SMPDL3A (Acid sphingomyelinase-like phosphodiesterase) in Canis lupus

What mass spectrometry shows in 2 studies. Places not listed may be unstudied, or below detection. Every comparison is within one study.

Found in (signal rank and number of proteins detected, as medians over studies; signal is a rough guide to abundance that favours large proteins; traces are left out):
• cerebrospinal fluid	rank 190 of 1000 (1 study)
• mammary tumor	rank 860 of 2000 (1 study)

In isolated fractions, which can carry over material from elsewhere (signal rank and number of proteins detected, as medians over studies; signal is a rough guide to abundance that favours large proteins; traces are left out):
• cerebrospinal fluid, depleted of abundant proteins	rank 190 of 1100 (1 study)
• cerebrospinal fluid, SEC fraction 5	rank 210 of 1200 (1 study)
• cerebrospinal fluid, extracellular vesicles	rank 340 of 1300 (1 study)

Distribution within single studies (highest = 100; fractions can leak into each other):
• fractions of cerebrospinal fluid: whole 100, depleted of abundant proteins 69, SEC fraction 5 34, extracellular vesicles 24, down to SEC fraction 4 8

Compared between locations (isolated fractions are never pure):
• SEC fraction 3 (EV-enriched) vs intact CSF, in pooled cerebrospinal fluid from dogs: 3.4× lower (n=3)